# Chst1, Carbohydrate sulfotransferase 1, Mus musculus

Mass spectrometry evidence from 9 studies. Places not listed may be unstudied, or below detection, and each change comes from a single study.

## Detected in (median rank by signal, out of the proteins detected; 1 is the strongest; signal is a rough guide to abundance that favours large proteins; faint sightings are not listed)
tear fluid — #310 of 1300 (2 studies, 200 to 430)
lacrimal gland — #640 of 1500 (1 study)
astrocytes — #2000 of 6200 (1 study)
cerebrospinal fluid — #1300 of 1900 (1 study)
cerebral cortex — #3800 of 7100 (2 studies, 2800 to 4800)
forebrain excitatory neurons — #3200 of 4700 (1 study)

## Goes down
trametinib plus nintedanib (3 days) vs untreated — secreted proteins in concentrated culture supernatant of mouse 9091 pancreatic cancer cells — 10x (n=3)